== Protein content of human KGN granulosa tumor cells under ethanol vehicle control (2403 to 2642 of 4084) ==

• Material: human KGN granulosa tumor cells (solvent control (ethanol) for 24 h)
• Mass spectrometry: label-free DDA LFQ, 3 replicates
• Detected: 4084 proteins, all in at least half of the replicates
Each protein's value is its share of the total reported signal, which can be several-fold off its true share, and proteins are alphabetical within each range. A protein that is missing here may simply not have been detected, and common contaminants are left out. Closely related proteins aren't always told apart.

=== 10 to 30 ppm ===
symbol,protein_id,protein
A0A0B4J203,A0A0B4J203,receptor protein-tyrosine kinase
ABHD16A,O95870,Phosphatidylserine lipase ABHD16A
ABLIM3,O94929,Actin-binding LIM protein 3
ACOT13,Q9NPJ3,Acyl-coenzyme A thioesterase 13
ACSL1,P33121,Long-chain-fatty-acid--CoA ligase 1
ADAM9,Q13443,Disintegrin and metalloproteinase domain-containing protein 9
ADPGK,Q9BRR6,ADP-dependent glucokinase
AFAP1,Q8N556,Actin filament-associated protein 1
AGRN,O00468,Agrin
AIDA,Q96BJ3,"Axin interactor, dorsalization-associated protein"
AKAP8L,Q9ULX6,A-kinase anchor protein 8-like
AKR1C1/AKR1C2,Q04828,Aldo-keto reductase family 1 member C1
ANKRD13A,Q8IZ07,Ankyrin repeat domain-containing protein 13A
ANO10,Q9NW15,Anoctamin-10
ANTXR2,P58335,Anthrax toxin receptor 2
AP1S2,P56377,AP-1 complex subunit sigma-2
APIP,Q96GX9,Methylthioribulose-1-phosphate dehydratase
APOL2,Q9BQE5,Apolipoprotein L2
AQR,O60306,RNA helicase aquarius
ARFGAP3,Q9NP61,ADP-ribosylation factor GTPase-activating protein 3
ARGLU1,Q9NWB6,Arginine and glutamate-rich protein 1
ARHGEF18,Q6ZSZ5,Rho guanine nucleotide exchange factor 18
ARHGEF28,Q8N1W1,Rho guanine nucleotide exchange factor 28
ARMC10,Q8N2F6,Armadillo repeat-containing protein 10
ARPP19,P56211,cAMP-regulated phosphoprotein 19
ASNS,P08243,Asparagine synthetase [glutamine-hydrolyzing]
ATAD1,Q8NBU5,Outer mitochondrial transmembrane helix translocase
ATG7,O95352,Ubiquitin-like modifier-activating enzyme ATG7
ATP5ME,P56385,"ATP synthase F(0) complex subunit e, mitochondrial"
ATP5MK,Q96IX5,"ATP synthase F(0) complex subunit k, mitochondrial"
ATP6AP1,Q15904,V-type proton ATPase subunit S1
ATP6V0A1,Q93050,V-type proton ATPase 116 kDa subunit a 1
ATP6V1F,Q16864,V-type proton ATPase subunit F
ATRX,P46100,Transcriptional regulator ATRX
ATXN10,Q9UBB4,Ataxin-10
BCL2L13,Q9BXK5,Bcl-2-like protein 13
BPNT2,Q9NX62,"Golgi-resident adenosine 3',5'-bisphosphate 3'-phosphatase"
BRD4,O60885,Bromodomain-containing protein 4
BRK1,Q8WUW1,Protein BRICK1
CACNA2D1,P54289,Voltage-dependent calcium channel subunit alpha-2/delta-1
CC2D1A,Q6P1N0,Coiled-coil and C2 domain-containing protein 1A
CDC42EP3,Q9UKI2,Cdc42 effector protein 3
CDKN2AIP,Q9NXV6,CDKN2A-interacting protein
CHMP1A,Q9HD42,Charged multivesicular body protein 1a
CHMP2A,O43633,Charged multivesicular body protein 2a
CIAO1,O76071,Probable cytosolic iron-sulfur protein assembly protein CIAO1
CIAO2B,Q9Y3D0,Cytosolic iron-sulfur assembly component 2B
CLPB,Q9H078,Mitochondrial disaggregase
CLPTM1L,Q96KA5,Lipid scramblase CLPTM1L
CNOT2,Q9NZN8,CCR4-NOT transcription complex subunit 2
CNOT9,Q92600,CCR4-NOT transcription complex subunit 9
COL15A1,P39059,Collagen alpha-1(XV) chain
COL18A1,P39060,Collagen alpha-1(XVIII) chain
COPS8,Q99627,COP9 signalosome complex subunit 8
CPSF1,Q10570,Cleavage and polyadenylation specificity factor subunit 1
CRKL,P46109,Crk-like protein
CSNK1A1,P48729,Casein kinase I isoform alpha
CTTNBP2NL,Q9P2B4,CTTNBP2 N-terminal-like protein
DAB2,P98082,Disabled homolog 2
DAB2IP,Q5VWQ8,Disabled homolog 2-interacting protein
DARS2,Q6PI48,"Aspartate--tRNA ligase, mitochondrial"
DBT,P11182,"Lipoamide acyltransferase component of branched-chain alpha-keto acid dehydrogenase complex, mitochondrial"
DCTN4,Q9UJW0,Dynactin subunit 4
DCXR,Q7Z4W1,L-xylulose reductase
DENR,O43583,Density-regulated protein
DHRS7,Q9Y394,Dehydrogenase/reductase SDR family member 7
DNASE2,O00115,Deoxyribonuclease-2-alpha
ECHDC1,Q9NTX5,Ethylmalonyl-CoA decarboxylase
EIF2B5,Q13144,Translation initiation factor eIF2B subunit epsilon
EMC2,Q15006,ER membrane protein complex subunit 2
ENG,P17813,Endoglin
EPM2AIP1,Q7L775,EPM2A-interacting protein 1
ERBIN,Q96RT1,Erbin
ERGIC3,Q9Y282,Endoplasmic reticulum-Golgi intermediate compartment protein 3
ERLIN1,O75477,Erlin-1
EXOSC4,Q9NPD3,Exosome complex component RRP41
FAF1,Q9UNN5,FAS-associated factor 1
FAM162A,Q96A26,Protein FAM162A
FBN1,P35555,Fibrillin-1
FECH,P22830,"Ferrochelatase, mitochondrial"
FIS1,Q9Y3D6,Mitochondrial fission 1 protein
FSTL1,Q12841,Follistatin-related protein 1
FXR2,P51116,RNA-binding protein FXR2
GGCX,P38435,Vitamin K-dependent gamma-carboxylase
GMPR2,Q9P2T1,GMP reductase 2
GNE,Q9Y223,Bifunctional UDP-N-acetylglucosamine 2-epimerase/N-acetylmannosamine kinase
GNPDA2,Q8TDQ7,Glucosamine-6-phosphate deaminase 2
GNPNAT1,Q96EK6,Glucosamine 6-phosphate N-acetyltransferase
GOLGA5,Q8TBA6,Golgin subfamily A member 5
GOLM2,Q6P4E1,Protein GOLM2
GOSR2,O14653,Golgi SNAP receptor complex member 2
GYS1,P13807,"Glycogen [starch] synthase, muscle"
H1-10,Q92522,Histone H1.10
H1-2,P16403,Histone H1.2
HCCS,P53701,Holocytochrome c-type synthase
HOMER3,Q9NSC5,Homer protein homolog 3
HS1BP3,Q53T59,HCLS1-binding protein 3
HSPA13,P48723,Heat shock 70 kDa protein 13
HSPBP1,Q9NZL4,Hsp70-binding protein 1
IFIT5,Q13325,Interferon-induced protein with tetratricopeptide repeats 5
IFT25,Q9Y547,Intraflagellar transport protein 25 homolog
IL6ST,P40189,Interleukin-6 receptor subunit beta
ILKAP,Q9H0C8,Integrin-linked kinase-associated serine/threonine phosphatase 2C
ILVBL,A1L0T0,2-hydroxyacyl-CoA lyase 2
IMPA1,P29218,Inositol monophosphatase 1
INPPL1,O15357,"Phosphatidylinositol 3,4,5-trisphosphate 5-phosphatase 2"
ITPR1,Q14643,"Inositol 1,4,5-trisphosphate-gated calcium channel ITPR1"
KDM1A,O60341,Lysine-specific histone demethylase 1A
KRAS,P01116,GTPase KRas
LANCL2,Q9NS86,LanC-like protein 2
LARS2,Q15031,"Leucine--tRNA ligase, mitochondrial"
LIPA,P38571,Lysosomal acid lipase/cholesteryl ester hydrolase
LRRFIP2,Q9Y608,Leucine-rich repeat flightless-interacting protein 2
LSM3,P62310,U6 snRNA-associated Sm-like protein LSm3
LSM8,O95777,U6 snRNA-associated Sm-like protein LSm8
M0QYT0,M0QYT0,RRM domain-containing protein
MAP1S,Q66K74,Microtubule-associated protein 1S
MAP2K1,Q02750,Dual specificity mitogen-activated protein kinase kinase 1
MEAK7,Q6P9B6,MTOR-associated protein MEAK7
MFGE8,Q08431,Lactadherin
MICAL2,O94851,[F-actin]-monooxygenase MICAL2
MMAB,Q96EY8,Corrinoid adenosyltransferase MMAB
MPDU1,I3L1D2,Mannose-P-dolichol utilization defect 1 protein
MRPL1,Q9BYD6,Large ribosomal subunit protein uL1m
MRPL43,Q8N983,Large ribosomal subunit protein mL43
MRPL44,Q9H9J2,Large ribosomal subunit protein mL44
MRPL49,Q13405,Large ribosomal subunit protein mL49
MRPL50,Q8N5N7,Large ribosomal subunit protein mL50
MRPL9,Q9BYD2,Large ribosomal subunit protein bL9m
MRPS27,Q92552,Small ribosomal subunit protein mS27
MSRA,Q9UJ68,Mitochondrial peptide methionine sulfoxide reductase
MSRB3,Q8IXL7,Methionine-R-sulfoxide reductase B3
MTCL1,Q9Y4B5,Microtubule cross-linking factor 1
MTOR,P42345,Serine/threonine-protein kinase mTOR
MTX2,O75431,Metaxin-2
MYD88,Q99836,Myeloid differentiation primary response protein MyD88
MYO10,Q9HD67,Unconventional myosin-X
NAPG,Q99747,Gamma-soluble NSF attachment protein
NAXD,Q8IW45,ATP-dependent (S)-NAD(P)H-hydrate dehydratase
NCDN,Q9UBB6,Neurochondrin
NDUFB4,O95168,NADH dehydrogenase [ubiquinone] 1 beta subcomplex subunit 4
NDUFS8,O00217,"NADH dehydrogenase [ubiquinone] iron-sulfur protein 8, mitochondrial"
NECTIN2,Q92692,Nectin-2
NEDD8,Q15843,Ubiquitin-like protein NEDD8
NELFB,Q8WX92,Negative elongation factor B
NHP2,Q9NX24,H/ACA ribonucleoprotein complex subunit 2
NPM3,O75607,Nucleoplasmin-3
NQO1,P15559,NAD(P)H dehydrogenase [quinone] 1
NUP188,Q5SRE5,Nucleoporin NUP188
NUP43,Q8NFH3,Nucleoporin Nup43
NUP88,Q99567,Nuclear pore complex protein Nup88
NXF1,Q9UBU9,Nuclear RNA export factor 1
NXN,Q6DKJ4,Nucleoredoxin
PALS2,Q9NZW5,Protein PALS2
PAPOLA,P51003,Poly(A) polymerase alpha
PARN,O95453,Poly(A)-specific ribonuclease PARN
PARP14,Q460N5,Protein mono-ADP-ribosyltransferase PARP14
PBDC1,Q9BVG4,Protein PBDC1
PCCA,P05165,"Propionyl-CoA carboxylase alpha chain, mitochondrial"
PDGFRA,P16234,Platelet-derived growth factor receptor alpha
PELP1,Q8IZL8,"Proline-, glutamic acid- and leucine-rich protein 1"
PGP,A6NDG6,Glycerol-3-phosphate phosphatase
PKN1,Q16512,Serine/threonine-protein kinase N1
PPIH,O43447,Peptidyl-prolyl cis-trans isomerase H
PPIL3,Q9H2H8,Peptidyl-prolyl cis-trans isomerase-like 3
PPM1A,P35813,Protein phosphatase 1A
PPM1B,O75688,Protein phosphatase 1B
PPP1CC,P36873,Serine/threonine-protein phosphatase PP1-gamma catalytic subunit
PPP2CA,P67775,Serine/threonine-protein phosphatase 2A catalytic subunit alpha isoform
PPP4C,P60510,Serine/threonine-protein phosphatase 4 catalytic subunit
PRAF2,O60831,PRA1 family protein 2
PRKAG1,P54619,5'-AMP-activated protein kinase subunit gamma-1
PRNP,P04156,Major prion protein
PRPF3,O43395,U4/U6 small nuclear ribonucleoprotein Prp3
PSMF1,Q92530,Proteasome inhibitor PI31 subunit
PSPH,P78330,Phosphoserine phosphatase
PTPN12,Q05209,Tyrosine-protein phosphatase non-receptor type 12
PWP1,Q13610,Periodic tryptophan protein 1 homolog
PYCR2,Q96C36,Pyrroline-5-carboxylate reductase 2
QRICH1,Q2TAL8,Transcriptional regulator QRICH1
RAB12,Q6IQ22,Ras-related protein Rab-12
RBM26,Q5T8P6,RNA-binding protein 26
RIGI,O95786,Antiviral innate immune response receptor RIG-I
RIPK1,Q13546,Receptor-interacting serine/threonine-protein kinase 1
RPF2,Q9H7B2,Ribosome production factor 2 homolog
RPL22L1,Q6P5R6,Ribosomal protein eL22-like
RPL7L1,Q6DKI1,Ribosomal protein uL30-like
RRAGA/RRAGB,Q7L523,Ras-related GTP-binding protein A
RRP1,P56182,Ribosomal RNA processing protein 1 homolog A
RRS1,Q15050,Ribosome biogenesis regulatory protein homolog
RTL8B/RTL8C/RTL8A,Q17RB0,Retrotransposon Gag-like protein 8B
SAFB2,Q14151,Scaffold attachment factor B2
SAR1B,Q9Y6B6,Small COPII coat GTPase SAR1B
SCFD2,Q8WU76,Sec1 family domain-containing protein 2
SEC61G,P60059,Protein transport protein Sec61 subunit gamma
SH3BP4,Q9P0V3,SH3 domain-binding protein 4
SHC1,P29353,SHC-transforming protein 1
SIN3A,Q96ST3,Paired amphipathic helix protein Sin3a
SLAIN2,Q9P270,SLAIN motif-containing protein 2
SLC44A1,Q8WWI5,Choline transporter-like protein 1
SMAD4,Q13485,Mothers against decapentaplegic homolog 4
SMARCC1,Q92922,SWI/SNF complex subunit SMARCC1
SMARCE1,Q969G3,SWI/SNF-related matrix-associated actin-dependent regulator of chromatin subfamily E member 1
SNX27,Q96L92,Sorting nexin-27
SPTLC1,O15269,Serine palmitoyltransferase 1
SQLE,Q14534,Squalene monooxygenase
STAM2,O75886,Signal transducing adapter molecule 2
STK39,Q9UEW8,STE20/SPS1-related proline-alanine-rich protein kinase
STRN,O43815,Striatin
SYNJ2,O15056,Synaptojanin-2
SYPL1,C9JYN0,Synaptophysin-like protein 1
TAOK3,Q9H2K8,Serine/threonine-protein kinase TAO3
TAX1BP3,O14907,Tax1-binding protein 3
THYN1,Q9P016,Thymocyte nuclear protein 1
TIMM13,Q9Y5L4,Mitochondrial import inner membrane translocase subunit Tim13
TIMM50,Q3ZCQ8,Mitochondrial import inner membrane translocase subunit TIM50
TKFC,Q3LXA3,Triokinase/FMN cyclase
TMEM165,Q9HC07,Putative divalent cation/proton antiporter TMEM165
TMEM65,Q6PI78,Transmembrane protein 65
TOMM22,Q9NS69,Mitochondrial import receptor subunit TOM22 homolog
TPBG,Q13641,Trophoblast glycoprotein
TRAPPC3,O43617,Trafficking protein particle complex subunit 3
TSC22D2,O75157,TSC22 domain family protein 2
TSPAN7,P41732,Tetraspanin-7
TTC1,Q99614,Tetratricopeptide repeat protein 1
TUBGCP2,Q9BSJ2,Gamma-tubulin complex component 2
UBE2V2,Q15819,Ubiquitin-conjugating enzyme E2 variant 2
UBLCP1,Q8WVY7,Ubiquitin-like domain-containing CTD phosphatase 1
UBXN7,O94888,UBX domain-containing protein 7
UQCRQ,O14949,Cytochrome b-c1 complex subunit 8
USP39,Q53GS9,Ubiquitin carboxyl-terminal hydrolase 39
UTP14A,Q9BVJ6,U3 small nucleolar RNA-associated protein 14 homolog A
VPS16,Q9H269,Vacuolar protein sorting-associated protein 16 homolog
VPS26B,Q4G0F5,Vacuolar protein sorting-associated protein 26B
WDR12,Q9GZL7,Ribosome biogenesis protein WDR12
WDR3,Q9UNX4,WD repeat-containing protein 3
WNK1,Q9H4A3,Serine/threonine-protein kinase WNK1
YIF1B,Q5BJH7,Protein YIF1B
YME1L1,Q96TA2,ATP-dependent zinc metalloprotease YME1L1
ZRANB2,O95218,Zinc finger Ran-binding domain-containing protein 2